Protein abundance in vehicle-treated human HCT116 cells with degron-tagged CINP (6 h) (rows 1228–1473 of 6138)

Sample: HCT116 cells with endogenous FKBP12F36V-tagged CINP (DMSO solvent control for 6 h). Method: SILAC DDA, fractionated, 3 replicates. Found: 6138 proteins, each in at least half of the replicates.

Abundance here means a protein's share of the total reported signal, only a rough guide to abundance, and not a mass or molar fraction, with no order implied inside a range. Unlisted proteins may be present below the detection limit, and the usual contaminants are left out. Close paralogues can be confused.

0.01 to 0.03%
- ABCF2 ATP-binding cassette sub-family F member 2
- ABCF3 ATP-binding cassette sub-family F member 3
- ABHD14B Putative protein-lysine deacylase ABHD14B
- ACO1 Cytoplasmic aconitate hydratase
- ACTR1A Alpha-centractin
- ADK Adenosine kinase
- ADNP Activity-dependent neuroprotector homeobox protein
- AGL Glycogen debranching enzyme
- AKR1B1 Aldo-keto reductase family 1 member B1
- AKR7A2 Aflatoxin B1 aldehyde reductase member 2
- ALCAM CD166 antigen
- ALDH9A1 4-trimethylaminobutyraldehyde dehydrogenase
- AP1G1 AP-1 complex subunit gamma-1
- AP2M1 AP-2 complex subunit mu
- AP3S1 AP-3 complex subunit sigma-1
- ARFIP1 Arfaptin-1
- ARHGEF1 Rho guanine nucleotide exchange factor 1
- ATP6V1B2 V-type proton ATPase subunit B, brain isoform
- BAIAP2L1 BAR/IMD domain-containing adapter protein 2-like 1
- BCAS2 Pre-mRNA-splicing factor SPF27
- BCL2L13 Bcl-2-like protein 13
- BID BH3-interacting domain death agonist
- BLM RecQ-like DNA helicase BLM
- BLVRB Flavin reductase (NADPH)
- BOLA2 BolA-like protein 2
- BPNT1 3'(2'),5'-bisphosphate nucleotidase 1
- CARM1 Histone-arginine methyltransferase CARM1
- CBX1 Chromobox protein homolog 1
- CCDC51 Mitochondrial potassium channel
- CCT6B T-complex protein 1 subunit zeta-2
- CDC42 Cell division control protein 42 homolog
- CEBPZ CCAAT/enhancer-binding protein zeta
- CHCHD3 MICOS complex subunit MIC19
- CIAO2B Cytosolic iron-sulfur assembly component 2B
- CIAPIN1 Anamorsin
- CLIC1 Chloride intracellular channel protein 1
- CLPP ATP-dependent Clp protease proteolytic subunit, mitochondrial
- CLTB Clathrin light chain B
- CMPK1 UMP-CMP kinase
- CNN2 Calponin-2
- CNP 2',3'-cyclic-nucleotide 3'-phosphodiesterase
- COPE Coatomer subunit epsilon
- COPS3 COP9 signalosome complex subunit 3
- COPS5 COP9 signalosome complex subunit 5
- CORO1C Coronin-1C
- COX5B Cytochrome c oxidase subunit 5B, mitochondrial
- CPSF1 Cleavage and polyadenylation specificity factor subunit 1
- CRKL Crk-like protein
- CTH Cystathionine gamma-lyase
- CTPS1 CTP synthase 1
- CUL2 Cullin-2
- CYCS Cytochrome c
- CYFIP1 Cytoplasmic FMR1-interacting protein 1
- DAP3 Small ribosomal subunit protein mS29
- DCAF1 DDB1- and CUL4-associated factor 1
- DHODH Dihydroorotate dehydrogenase (quinone), mitochondrial
- DHX8 ATP-dependent RNA helicase DHX8
- DNPEP Aspartyl aminopeptidase
- DPYSL3 Dihydropyrimidinase-related protein 3
- ECHDC1 Ethylmalonyl-CoA decarboxylase
- ECI2 Enoyl-CoA delta isomerase 2
- EIF2AK2 Interferon-induced, double-stranded RNA-activated protein kinase
- EPHX1 Epoxide hydrolase 1
- ERLIN2 Erlin-2
- EWSR1 RNA-binding protein EWS
- EXOSC4 Exosome complex component RRP41
- FAF2 FAS-associated factor 2
- FAHD1 Oxaloacetate tautomerase FAHD1, mitochondrial
- FAM83H Protein FAM83H
- FBLL1 RNA 2'-O-methyltransferase FBLL1
- FECH Ferrochelatase, mitochondrial
- FHL2 Four and a half LIM domains protein 2
- FKBP3 Peptidyl-prolyl cis-trans isomerase FKBP3
- FLII Protein flightless-1 homolog
- G3BP2 Ras GTPase-activating protein-binding protein 2
- GALE UDP-glucose 4-epimerase
- GALK1 Galactokinase
- GDI1 Rab GDP dissociation inhibitor alpha
- GFUS GDP-L-fucose synthase
- GGH Gamma-glutamyl hydrolase
- GMFB Glia maturation factor beta
- GORASP2 Golgi reassembly-stacking protein 2
- GPD2 Glycerol-3-phosphate dehydrogenase, mitochondrial
- GRB2 Growth factor receptor-bound protein 2
- GSPT2 Eukaryotic peptide chain release factor GTP-binding subunit ERF3B
- H1-4/H1-3 Histone H1.4
- HECTD1 E3 ubiquitin-protein ligase HECTD1
- HEXB Beta-hexosaminidase subunit beta
- HGS Hepatocyte growth factor-regulated tyrosine kinase substrate
- HIP1R Huntingtin-interacting protein 1-related protein
- HK2 Hexokinase-2
- HLA-C HLA class I histocompatibility antigen, C alpha chain
- HMGN1 Non-histone chromosomal protein HMG-14
- HNRNPH2 Heterogeneous nuclear ribonucleoprotein H2
- HSDL2 Hydroxysteroid dehydrogenase-like protein 2
- HYPK Huntingtin-interacting protein K
- IMPA1 Inositol monophosphatase 1
- IPO9 Importin-9
- KDM3B Lysine-specific demethylase 3B
- KGD4 Alpha-ketoglutarate dehydrogenase component 4
- KIAA1671 Uncharacterized protein KIAA1671
- KLC1 Kinesin light chain 1
- KLC3 Kinesin light chain 3
- KPNA3 Importin subunit alpha-4
- KRI1 Protein KRI1 homolog
- LARP4B La-related protein 4B
- LEMD3 Inner nuclear membrane protein Man1
- LGALS3BP Galectin-3-binding protein
- LLPH Protein LLP homolog
- LRRFIP1 Leucine-rich repeat flightless-interacting protein 1
- LSG1 Large subunit GTPase 1 homolog
- LUC7L2 Luc7-like protein
- MACROH2A2 Core histone macro-H2A.2
- MALT1 Mucosa-associated lymphoid tissue lymphoma translocation protein 1
- MAVS Mitochondrial antiviral-signaling protein
- MOGS Mannosyl-oligosaccharide glucosidase
- MOV10 Helicase MOV-10
- MPHOSPH10 U3 small nucleolar ribonucleoprotein protein MPP10
- MPRIP Myosin phosphatase Rho-interacting protein
- MRPL1 Large ribosomal subunit protein uL1m
- MRPL38 Large ribosomal subunit protein mL38
- MRPL45 Large ribosomal subunit protein mL45
- MRPL9 Large ribosomal subunit protein bL9m
- MRPS23 Small ribosomal subunit protein mS23
- MRPS34 Small ribosomal subunit protein mS34
- MRRF Ribosome-recycling factor, mitochondrial
- MTOR Serine/threonine-protein kinase mTOR
- MYG1 MYG1 exonuclease
- MYL6 Myosin light polypeptide 6
- NAA25 N-alpha-acetyltransferase 25, NatB auxiliary subunit
- NAPRT Nicotinate phosphoribosyltransferase
- NDUFA10 NADH dehydrogenase [ubiquinone] 1 alpha subcomplex subunit 10, mitochondrial
- NDUFA4 Cytochrome c oxidase subunit NDUFA4
- NDUFA6 NADH dehydrogenase [ubiquinone] 1 alpha subcomplex subunit 6
- NDUFA9 NADH dehydrogenase [ubiquinone] 1 alpha subcomplex subunit 9, mitochondrial
- NELFA Negative elongation factor A
- NELFB Negative elongation factor B
- NIF3L1 NIF3-like protein 1
- NIPSNAP1 Protein NipSnap homolog 1
- NOB1 RNA-binding protein NOB1
- NOC2L Nucleolar complex protein 2 homolog
- NOC4L Nucleolar complex protein 4 homolog
- NRDC Nardilysin
- NUDCD1 NudC domain-containing protein 1
- NUP107 Nuclear pore complex protein Nup107
- NUP160 Nuclear pore complex protein Nup160
- NUP214 Nuclear pore complex protein Nup214
- NUP54 Nucleoporin p54
- NUP58 Nucleoporin p58/p45
- NUP62 Nuclear pore glycoprotein p62
- OGT UDP-N-acetylglucosamine--peptide N-acetylglucosaminyltransferase 110 kDa subunit
- OXSR1 Serine/threonine-protein kinase OSR1
- P4HA1 Prolyl 4-hydroxylase subunit alpha-1
- PACSIN2 Protein kinase C and casein kinase substrate in neurons protein 2
- PACSIN3 Protein kinase C and casein kinase substrate in neurons protein 3
- PAF1 RNA polymerase II-associated factor 1 homolog
- PCBP1 Poly(rC)-binding protein 1
- PDAP1 28 kDa heat- and acid-stable phosphoprotein
- PDE12 2',5'-phosphodiesterase 12
- PDHX Pyruvate dehydrogenase protein X component, mitochondrial
- PGRMC2 Membrane-associated progesterone receptor component 2
- PHF5A PHD finger-like domain-containing protein 5A
- PITPNB Phosphatidylinositol transfer protein beta isoform
- PLPBP Pyridoxal phosphate homeostasis protein
- POLR1C DNA-directed RNA polymerases I and III subunit RPAC1
- PPIF Peptidyl-prolyl cis-trans isomerase F, mitochondrial
- PPME1 Protein phosphatase methylesterase 1
- PRKAR1A cAMP-dependent protein kinase type I-alpha regulatory subunit
- PRPF31 U4/U6 small nuclear ribonucleoprotein Prp31
- PRPSAP2 Phosphoribosyl pyrophosphate synthase-associated protein 2
- PSME2 Proteasome activator complex subunit 2
- PSPH Phosphoserine phosphatase
- PTGES3 Prostaglandin E synthase 3
- PTK2 Focal adhesion kinase 1
- PTMS Parathymosin
- PTPN1 Tyrosine-protein phosphatase non-receptor type 1
- PTRH2 Peptidyl-tRNA hydrolase 2, mitochondrial
- PUM1 Pumilio homolog 1
- RAB5C Ras-related protein Rab-5C
- RAE1 mRNA export factor RAE1
- RANBP3 Ran-binding protein 3
- RAP1B/RAP1BL Ras-related protein Rap-1b
- RAP1GDS1 Rap1 GTPase-GDP dissociation stimulator 1
- RAVER1 Ribonucleoprotein PTB-binding 1
- RBM3 RNA-binding protein 3
- RCL1 RNA 3'-terminal phosphate cyclase-like protein
- RNPS1 RNA-binding protein with serine-rich domain 1
- RO60 RNA-binding protein RO60
- RPF1 Ribosome production factor 1
- RPL14 Large ribosomal subunit protein eL14
- RPS24 Small ribosomal subunit protein eS24
- RPS8 Small ribosomal subunit protein eS8
- S100A14 Protein S100-A14
- SAMHD1 Deoxynucleoside triphosphate triphosphohydrolase SAMHD1
- SAMM50 Sorting and assembly machinery component 50 homolog
- SCO1 Protein SCO1 homolog, mitochondrial
- SDF2L1 Stromal cell-derived factor 2-like protein 1
- SEC23B Protein transport protein Sec23B
- SEC24B Protein transport protein Sec24B
- SEC61A1 Protein transport protein Sec61 subunit alpha isoform 1
- SEC61B Protein transport protein Sec61 subunit beta
- SERPINB1 Leukocyte elastase inhibitor
- SERPINB5 Serpin B5
- SF3A2 Splicing factor 3A subunit 2
- SH3BP1 SH3 domain-binding protein 1
- SLC12A2 Solute carrier family 12 member 2
- SLC25A11 Mitochondrial 2-oxoglutarate/malate carrier protein
- SLC25A24 Mitochondrial adenyl nucleotide antiporter SLC25A24
- SMS Spermine synthase
- SMU1 WD40 repeat-containing protein SMU1
- SNRNP40 U5 small nuclear ribonucleoprotein 40 kDa protein
- SNRPC U1 small nuclear ribonucleoprotein C
- SNRPN/SNRPB Small nuclear ribonucleoprotein-associated protein N
- SNX5 Sorting nexin-5
- SRRM1 Serine/arginine repetitive matrix protein 1
- STAT1 Signal transducer and activator of transcription 1-alpha/beta
- STXBP2 Syntaxin-binding protein 2
- SUN1 SUN domain-containing protein 1
- SUPT5H Transcription elongation factor SPT5
- TBL1XR1 F-box-like/WD repeat-containing protein TBL1XR1
- TIAL1 Nucleolysin TIAR
- TMED7 Transmembrane emp24 domain-containing protein 7
- TNKS1BP1 182 kDa tankyrase-1-binding protein
- TNPO3 Transportin-3
- TOMM22 Mitochondrial import receptor subunit TOM22 homolog
- TOMM5 Mitochondrial import receptor subunit TOM5 homolog
- TP53BP1 TP53-binding protein 1
- TRIM4 E3 ubiquitin-protein ligase TRIM4
- TRIP6 Thyroid receptor-interacting protein 6
- TSNAX Translin-associated protein X
- TST Thiosulfate sulfurtransferase
- TUBB4A Tubulin beta-4A chain
- TXNDC12 Thioredoxin domain-containing protein 12
- TXNL1 Thioredoxin-like protein 1
- UBA2 SUMO-activating enzyme subunit 2
- UBE2M NEDD8-conjugating enzyme Ubc12
- UBQLN1 Ubiquilin-1
- UQCRB Cytochrome b-c1 complex subunit 7
- VBP1 Prefoldin subunit 3
- VPS4A Vacuolar protein sorting-associated protein 4A
- WDR18 WD repeat-containing protein 18
- WDR3 WD repeat-containing protein 3
- WDR43 WD repeat-containing protein 43
- WDR74 WD repeat-containing protein 74
- ZC3H11A Zinc finger CCCH domain-containing protein 11A
- ZC3H14 Zinc finger CCCH domain-containing protein 14